Title: Sus scrofa Ufm1-specific protease 2 (UFSP2)

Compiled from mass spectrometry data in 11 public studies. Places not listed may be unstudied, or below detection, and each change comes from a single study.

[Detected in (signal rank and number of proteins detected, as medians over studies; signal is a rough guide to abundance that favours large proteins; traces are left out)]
- anterior pituitary cells  rank 1200 of 6400 (1 study)
- pancreas  rank 1800 of 6500 (2 studies, 1500 to 2100)
- stomach pylorus  rank 1300 of 3000 (1 study)
- granulosa cells  rank 1400 of 3100 (1 study)
- duodenum  rank 1600 of 3500 (1 study)
- liver  rank 2100 of 5600 (1 study)
- kidney  rank 1700 of 3300 (1 study)
- cecum  rank 1800 of 3500 (1 study)
- proximal colon  rank 1800 of 3500 (1 study)
- pancreatic ductal organoids  rank 2900 of 8300 (1 study)
- left atrium  rank 2600 of 5200 (1 study)
- right atrium  rank 2900 of 5200 (1 study)
- right ventricle  rank 3200 of 5000 (1 study)
- left ventricle  rank 3200 of 5000 (1 study)
- longissimus dorsi muscle  rank 3400 of 5100 (1 study)
- pituitary gland  rank 3800 of 6400 (1 study)

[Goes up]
- longissimus dorsi muscle of small-body Lijiang pigs | 6 months vs 0 months old, small-body Lijiang pigs | 1.9x (n=3)